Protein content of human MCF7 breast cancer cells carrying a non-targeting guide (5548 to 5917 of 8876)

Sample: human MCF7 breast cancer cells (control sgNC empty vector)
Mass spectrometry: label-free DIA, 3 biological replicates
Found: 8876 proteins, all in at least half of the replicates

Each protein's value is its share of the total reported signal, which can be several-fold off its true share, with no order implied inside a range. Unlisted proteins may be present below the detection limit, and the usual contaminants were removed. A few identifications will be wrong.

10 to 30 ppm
gene,protein
A0A140VJS7,Proteasome subunit beta type-5
AAK1,AP2-associated protein kinase 1
ABCA2,ATP-binding cassette sub-family A member 2
ABRAXAS1,BRCA1-A complex subunit Abraxas 1
ACT,"Actin, aortic smooth muscle"
ADCK5,Uncharacterized aarF domain-containing protein kinase 5
ADGRE5,Adhesion G protein-coupled receptor E5
AKR1B10,Aldo-keto reductase family 1 member B10
ALG3,"Dol-P-Man:Man(5)GlcNAc(2)-PP-Dol alpha-1,3-mannosyltransferase"
AMD1,S-adenosylmethionine decarboxylase proenzyme
AMN1,Protein AMN1 homolog
ANKRD54,Ankyrin repeat domain-containing protein 54
APPL2,DCC-interacting protein 13-beta
ARHGAP18,Rho GTPase-activating protein 18
ARHGEF10,Rho guanine nucleotide exchange factor 10
ARHGEF10L,Rho guanine nucleotide exchange factor 10-like protein
ARL6,ADP-ribosylation factor-like protein 6
ARPIN,Arpin
ARRB1,Beta-arrestin-1
ARSB,Arylsulfatase B
ARV1,Protein ARV1
ASRGL1,Isoaspartyl peptidase/L-asparaginase
ATAT1,Alpha-tubulin N-acetyltransferase 1
ATG12,Ubiquitin-like protein ATG12
ATG13,Autophagy-related protein 13
ATG2A,Autophagy-related protein 2 homolog A
ATP11B,Phospholipid-transporting ATPase IF
AURKA,Aurora kinase A
AURKB,Aurora kinase B
BANP,Protein BANP
BLOC1S4,Biogenesis of lysosome-related organelles complex 1 subunit 4
BLOC1S5,Biogenesis of lysosome-related organelles complex 1 subunit 5
BLZF1,Golgin-45
BNIP3,BCL2/adenovirus E1B 19 kDa protein-interacting protein 3
BRD9,Bromodomain-containing protein 9
BRI3,Membrane protein BRI3
BRI3BP,BRI3-binding protein
BRMS1,Breast cancer metastasis-suppressor 1
BROX,BRO1 domain-containing protein BROX
BRWD1,Bromodomain and WD repeat-containing protein 1
C6orf89,Bombesin receptor-activated protein C6orf89
CAPG,Macrophage-capping protein
CASZ1,Zinc finger protein castor homolog 1
CC2D1B,Coiled-coil and C2 domain-containing protein 1B
CCDC97,Coiled-coil domain-containing protein 97
CCM2,Cerebral cavernous malformations 2 protein
CCNC,Cyclin-C
CCNY,Cyclin-Y
CD58,Lymphocyte function-associated antigen 3
CDS1,Phosphatidate cytidylyltransferase 1
CENPU,Centromere protein U
CEP55,Centrosomal protein of 55 kDa
CERS1,Ceramide synthase 1
CERS2,Ceramide synthase 2
CETN2,Centrin-2
CHMP4C,Charged multivesicular body protein 4c
CIAO2A,Cytosolic iron-sulfur assembly component 2A
CKAP2,Cytoskeleton-associated protein 2
CLK2,Dual specificity protein kinase CLK2
CLN3,Battenin
CNOT8,CCR4-NOT transcription complex subunit 8
COBLL1,Cordon-bleu protein-like 1
COMMD6,COMM domain-containing protein 6
COX19,Cytochrome c oxidase assembly protein COX19
CPNE7,Copine-7
CRADD,Death domain-containing protein CRADD
CREBBP,CREB-binding protein
CRIPT,Cysteine-rich PDZ-binding protein
CRYZL1,Quinone oxidoreductase-like protein 1
CTTNBP2NL,CTTNBP2 N-terminal-like protein
CYB561,Transmembrane ascorbate-dependent reductase CYB561
CYP1B1,Cytochrome P450 1B1
DAXX,Death domain-associated protein 6
DBR1,Lariat debranching enzyme
DCAF16,DDB1- and CUL4-associated factor 16
DCAF4,DDB1- and CUL4-associated factor 4
DCP1B,mRNA-decapping enzyme 1B
DDX52,Probable ATP-dependent RNA helicase DDX52
DGKZ,Diacylglycerol kinase zeta
DHRS11,Dehydrogenase/reductase SDR family member 11
DHRS3,Short-chain dehydrogenase/reductase 3
DHX40,Probable ATP-dependent RNA helicase DHX40
DLG3,Disks large homolog 3
DLGAP5,Disks large-associated protein 5
DMXL1,DmX-like protein 1
DNAJA4,DnaJ homolog subfamily A member 4
DNAJB9,DnaJ homolog subfamily B member 9
DNAJC25,DnaJ homolog subfamily C member 25
DOCK9,Dedicator of cytokinesis protein 9
DROSHA,Ribonuclease 3
DTNA,Dystrobrevin alpha
DUS3L,tRNA-dihydrouridine(47) synthase [NAD(P)(+)]-like
DYNC2H1,Cytoplasmic dynein 2 heavy chain 1
DYNC2I2,Cytoplasmic dynein 2 intermediate chain 2
DYRK1A,Dual specificity tyrosine-phosphorylation-regulated kinase 1A
ECD,Protein ecdysoneless homolog
EFHC1,EF-hand domain-containing protein 1
EFHD1,EF-hand domain-containing protein D1
ELOVL1,Very long chain fatty acid elongase 1
ENDOG,"Endonuclease G, mitochondrial"
ENO3,Beta-enolase
ENPP4,Bis(5'-adenosyl)-triphosphatase ENPP4
EPB41L4B,Band 4.1-like protein 4B
EPG5,Ectopic P granules protein 5 homolog
EPHA1,Ephrin type-A receptor 1
ESS2,Splicing factor ESS-2 homolog
ETV3,ETS translocation variant 3
FA2H,Fatty acid 2-hydroxylase
FASTKD1,"FAST kinase domain-containing protein 1, mitochondrial"
FBXL18,F-box/LRR-repeat protein 18
FBXL8,F-box/LRR-repeat protein 8
FBXO45,F-box/SPRY domain-containing protein 1
FBXO46,F-box only protein 46
FDX2,"Ferredoxin-2, mitochondrial"
FEZ2,Fasciculation and elongation protein zeta-2
FIBP,Acidic fibroblast growth factor intracellular-binding protein
FOSB,Protein FosB
FOXP4,Forkhead box protein P4
FZD6,Frizzled-6
GATAD1,GATA zinc finger domain-containing protein 1
GATD1,Glutamine amidotransferase-like class 1 domain-containing protein 1
GCHFR,GTP cyclohydrolase 1 feedback regulatory protein
GGA3,ADP-ribosylation factor-binding protein GGA3
GK5,Glycerol kinase 5
GLCCI1,Glucocorticoid-induced transcript 1 protein
GLRX2,"Glutaredoxin-2, mitochondrial"
GMIP,GEM-interacting protein
GNA12,Guanine nucleotide-binding protein subunit alpha-12
GPN1,GPN-loop GTPase 1
GPR108,Protein GPR108
GPRIN1,G protein-regulated inducer of neurite outgrowth 1
GRK6,G protein-coupled receptor kinase 6
GTF2H3,General transcription factor IIH subunit 3
GTPBP6,Putative GTP-binding protein 6
GZF1,GDNF-inducible zinc finger protein 1
HAUS1,HAUS augmin-like complex subunit 1
HAUS5,HAUS augmin-like complex subunit 5
HEATR5A,HEAT repeat-containing protein 5A
HEMK2,Methyltransferase HEMK2
HLCS,Biotin--protein ligase
HOMEZ,Homeobox and leucine zipper protein Homez
HUS1,Checkpoint protein HUS1
IBTK,Inhibitor of Bruton tyrosine kinase
IFIH1,Interferon-induced helicase C domain-containing protein 1
ING2,Inhibitor of growth protein 2
INPP4A,Inositol polyphosphate-4-phosphatase type I A
INPP5K,Inositol polyphosphate 5-phosphatase K
IP6K1,Inositol hexakisphosphate kinase 1
ITFG1,T-cell immunomodulatory protein
ITPR2,"Inositol 1,4,5-trisphosphate-gated calcium channel ITPR2"
JMY,Junction-mediating and -regulatory protein
JUN,Transcription factor Jun
KBTBD2,Kelch repeat and BTB domain-containing protein 2
KIAA0930,Uncharacterized protein KIAA0930
KIF20A,Kinesin-like protein KIF20A
KLHL26,Kelch-like protein 26
LIN54,Protein lin-54 homolog
LRRC8E,Volume-regulated anion channel subunit LRRC8E
LYRM1,LYR motif-containing protein 1
MAFG,Transcription factor MafG
MALSU1,Mitochondrial assembly of ribosomal large subunit protein 1
MALT1,Mucosa-associated lymphoid tissue lymphoma translocation protein 1
MAP1B,Microtubule-associated protein 1B
MAP2K4,Dual specificity mitogen-activated protein kinase kinase 4
MAP3K20,Mitogen-activated protein kinase kinase kinase 20
MAP4K4,Mitogen-activated protein kinase kinase kinase kinase 4
MAPK8,Mitogen-activated protein kinase 8
MASTL,Serine/threonine-protein kinase greatwall
MCAM,Cell surface glycoprotein MUC18
MDK,Midkine
MED31,Mediator of RNA polymerase II transcription subunit 31
MED8,Mediator of RNA polymerase II transcription subunit 8
METTL14,N(6)-adenosine-methyltransferase non-catalytic subunit METTL14
MGAT4B,"Alpha-1,3-mannosyl-glycoprotein 4-beta-N-acetylglucosaminyltransferase B"
MICALL2,MICAL-like protein 2
MICOS13,MICOS complex subunit MIC13
MINDY1,Ubiquitin carboxyl-terminal hydrolase MINDY-1
MROH1,Maestro heat-like repeat-containing protein family member 1
MSI1,RNA-binding protein Musashi homolog 1
MSL2,E3 ubiquitin-protein ligase MSL2
MTERF1,"Transcription termination factor 1, mitochondrial"
MTHFSD,Methenyltetrahydrofolate synthase domain-containing protein
MTMR12,Myotubularin-related protein 12
MTMR4,"Phosphatidylinositol-3,5-bisphosphate 3-phosphatase MTMR4"
N4BP1,NEDD4-binding protein 1
N4BP3,NEDD4-binding protein 3
NAF1,Nef-associated factor 1 SNP
NAGPA,N-acetylglucosamine-1-phosphodiester alpha-N-acetylglucosaminidase
NANP,N-acylneuraminate-9-phosphatase
NAV1,Neuron navigator 1
NBEA,Neurobeachin
NBR1,Next to BRCA1 gene 1 protein
NCOA4,Nuclear receptor coactivator 4
NDFIP1,NEDD4 family-interacting protein 1
NDST1,Bifunctional heparan sulfate N-deacetylase/N-sulfotransferase 1
NDUFA11,NADH dehydrogenase [ubiquinone] 1 alpha subcomplex subunit 11
NFKBIA,NF-kappa-B inhibitor alpha
NFX1,Transcriptional repressor NF-X1
NGFR,Tumor necrosis factor receptor superfamily member 16
NGRN,Neugrin
NHS,Actin remodeling regulator NHS
NHSL1,NHS-like protein 1
NQO2,Ribosyldihydronicotinamide dehydrogenase [quinone]
NRBP2,Nuclear receptor-binding protein 2
NSD2,Histone-lysine N-methyltransferase NSD2
NUCKS1,Nuclear ubiquitous casein and cyclin-dependent kinase substrate 1
NUDT12,NAD-capped RNA hydrolase NUDT12
NUDT6,Nucleoside diphosphate-linked moiety X motif 6
NUP42,Nucleoporin NUP42
OBSL1,Obscurin-like protein 1
ODC1,Ornithine decarboxylase
ODF2,Outer dense fiber protein 2
P3H1,Prolyl 3-hydroxylase 1
P3H4,Endoplasmic reticulum protein SC65
PALM,Paralemmin-1
PDCD7,Programmed cell death protein 7
PDK2,"[Pyruvate dehydrogenase (acetyl-transferring)] kinase isozyme 2, mitochondrial"
PDSS1,All trans-polyprenyl-diphosphate synthase PDSS1
PECR,Peroxisomal trans-2-enoyl-CoA reductase
PHF6,PHD finger protein 6
PI4K2B,Phosphatidylinositol 4-kinase type 2-beta
PIGA,Phosphatidylinositol N-acetylglucosaminyltransferase subunit A
PIGG,"GPI ethanolamine phosphate transferase 2, catalytic subunit"
PLCB4,"1-phosphatidylinositol 4,5-bisphosphate phosphodiesterase beta-4"
PLCD3,"1-phosphatidylinositol 4,5-bisphosphate phosphodiesterase delta-3"
PLD6,Mitochondrial cardiolipin hydrolase
PLEKHM2,Pleckstrin homology domain-containing family M member 2
PMF1,Polyamine-modulated factor 1
POLR1F,DNA-directed RNA polymerase I subunit RPA43
PPP1R37,Protein phosphatase 1 regulatory subunit 37
PPP3CC,Serine/threonine-protein phosphatase 2B catalytic subunit gamma isoform
PRDM2,PR domain zinc finger protein 2
PRODH,"Proline dehydrogenase 1, mitochondrial"
PRPF18,Pre-mRNA-splicing factor 18
PRR11,Proline-rich protein 11
PRR14,Proline-rich protein 14
PSMG4,Proteasome assembly chaperone 4
PTPN9,Tyrosine-protein phosphatase non-receptor type 9
PUS3,tRNA pseudouridine(38/39) synthase
PUS7L,Pseudouridylate synthase PUS7L
PYROXD2,Pyridine nucleotide-disulfide oxidoreductase domain-containing protein 2
RAB3IP,Rab-3A-interacting protein
RAD51C,DNA repair protein RAD51 homolog 3
RAPGEF6,Rap guanine nucleotide exchange factor 6
RARG,Retinoic acid receptor gamma
RBBP9,Serine hydrolase RBBP9
RBCK1,RanBP-type and C3HC4-type zinc finger-containing protein 1
RBM15B,Putative RNA-binding protein 15B
RBM6,RNA-binding protein 6
RBPJ,Recombining binding protein suppressor of hairless
RECQL4,ATP-dependent DNA helicase Q4
RECQL5,ATP-dependent DNA helicase Q5
RFFL,E3 ubiquitin-protein ligase rififylin
RFK,Riboflavin kinase
RGL2,Ral guanine nucleotide dissociation stimulator-like 2
RHOD,Rho-related GTP-binding protein RhoD
RIOK2,Serine/threonine-protein kinase RIO2
RNASEL,2-5A-dependent ribonuclease
RNF25,E3 ubiquitin-protein ligase RNF25
ROGDI,Protein rogdi homolog
RSF1,Remodeling and spacing factor 1
RTL8A,Retrotransposon Gag-like protein 8A
RUSC1,AP-4 complex accessory subunit RUSC1
SAP30,Histone deacetylase complex subunit SAP30
SCAF4,SR-related and CTD-associated factor 4
SCLY,Selenocysteine lyase
SCYL3,Protein-associating with the carboxyl-terminal domain of ezrin
SDCBP,Syntenin-1
SELENOS,Selenoprotein S
SEMA4B,Semaphorin-4B
SENP5,Sentrin-specific protease 5
SEPTIN3,Neuronal-specific septin-3
SESN2,Sestrin-2
SETD2,Histone-lysine N-methyltransferase SETD2
SH3BGRL,Adapter SH3BGRL
SH3BP4,SH3 domain-binding protein 4
SHARPIN,Sharpin
SIPA1L1,Signal-induced proliferation-associated 1-like protein 1
SIRT6,NAD-dependent protein deacylase sirtuin-6
SLC19A1,Reduced folate transporter
SLC25A19,Mitochondrial thiamine pyrophosphate carrier
SLC30A5,Proton-coupled zinc antiporter SLC30A5
SLC39A14,Metal cation symporter ZIP14
SLX4,Structure-specific endonuclease subunit SLX4
SMNDC1,Survival of motor neuron-related-splicing factor 30
SMYD3,Histone-lysine N-methyltransferase SMYD3
SNAPC2,snRNA-activating protein complex subunit 2
SORBS3,Vinexin
SP1,Transcription factor Sp1
SPC25,Kinetochore protein Spc25
SPECC1L,Cytospin-A
SPRED2,"Sprouty-related, EVH1 domain-containing protein 2"
SPRYD7,SPRY domain-containing protein 7
STK16,Serine/threonine-protein kinase 16
STN1,CST complex subunit STN1
SYT12,Synaptotagmin-12
TADA3,Transcriptional adapter 3
TAMM41,"Phosphatidate cytidylyltransferase, mitochondrial"
TAPT1,Transmembrane anterior posterior transformation protein 1 homolog
TBC1D1,TBC1 domain family member 1
TBC1D9,TBC1 domain family member 9
TDP1,Tyrosyl-DNA phosphodiesterase 1
TEDC1,Tubulin epsilon and delta complex protein 1
TEFM,"Transcription elongation factor, mitochondrial"
TERF2,Telomeric repeat-binding factor 2
TEX30,Testis-expressed protein 30
TFAP4,Transcription factor AP-4
TFDP1,Transcription factor Dp-1
TGFB1,Transforming growth factor beta-1 proprotein
THUMPD2,U6 snRNA (guanine-N(2))-methyltransferase THUMPD2
TIMP3,Metalloproteinase inhibitor 3
TJAP1,Tight junction-associated protein 1
TLCD1,TLC domain-containing protein 1
TMCC3,Transmembrane and coiled-coil domain protein 3
TMEM120A,Transmembrane protein 120A
TMEM230,Transmembrane protein 230
TMEM94,Transmembrane protein 94
TMOD2,Tropomodulin-2
TNFRSF10A,Tumor necrosis factor receptor superfamily member 10A
TNRC18,Trinucleotide repeat-containing gene 18 protein
TOR2A,Torsin-2A
TP53BP2,Apoptosis-stimulating of p53 protein 2
TRAPPC11,Trafficking protein particle complex subunit 11
TRAPPC8,Trafficking protein particle complex subunit 8
TRIM47,E3 ubiquitin-protein ligase TRIM47
TRIM5,Tripartite motif-containing protein 5
TRMT61B,"tRNA (adenine(58)-N(1))-methyltransferase, mitochondrial"
TRPT1,tRNA 2'-phosphotransferase 1
TSPYL1,Testis-specific Y-encoded-like protein 1
TTC33,Tetratricopeptide repeat protein 33
TTC38,Tetratricopeptide repeat protein 38
TTI1,TELO2-interacting protein 1 homolog
TUT7,Terminal uridylyltransferase 7
TVP23B,Golgi apparatus membrane protein TVP23 homolog B
UBAP2,Ubiquitin-associated protein 2
UBE2F,NEDD8-conjugating enzyme UBE2F
UBE2J1,Ubiquitin-conjugating enzyme E2 J1
UBL7,Ubiquitin-like protein 7
UBN1,Ubinuclein-1
ULK1,Serine/threonine-protein kinase ULK1
UPP1,Uridine phosphorylase 1
UQCC6,Ubiquinol-cytochrome c reductase complex assembly factor 6
USP20,Ubiquitin carboxyl-terminal hydrolase 20
USP22,Ubiquitin carboxyl-terminal hydrolase 22
USP25,Ubiquitin carboxyl-terminal hydrolase 25
USP46,Ubiquitin carboxyl-terminal hydrolase 46
UST,Uronyl 2-sulfotransferase
UTRN,Utrophin
VAMP5,Vesicle-associated membrane protein 5
VMA22,Vacuolar ATPase assembly protein VMA22
VPS72,Vacuolar protein sorting-associated protein 72 homolog
WASHC2A,WASH complex subunit 2A
WDR13,WD repeat-containing protein 13
WDR81,WD repeat-containing protein 81
WWC1,Protein KIBRA
WWP2,NEDD4-like E3 ubiquitin-protein ligase WWP2
YEATS2,YEATS domain-containing protein 2
YIF1B,Protein YIF1B
YIPF6,Protein YIPF6
ZBED4,Zinc finger BED domain-containing protein 4
ZFHX3,Zinc finger homeobox protein 3
ZFYVE1,Zinc finger FYVE domain-containing protein 1
ZFYVE19,Abscission/NoCut checkpoint regulator
ZHX3,Zinc fingers and homeoboxes protein 3
ZNF140,Zinc finger protein 140
ZNF425,Zinc finger protein 425
ZNF761,Zinc finger protein 761
ZNF777,Zinc finger protein 777
ZNF8,Zinc finger protein 8
ZZEF1,Zinc finger ZZ-type and EF-hand domain-containing protein 1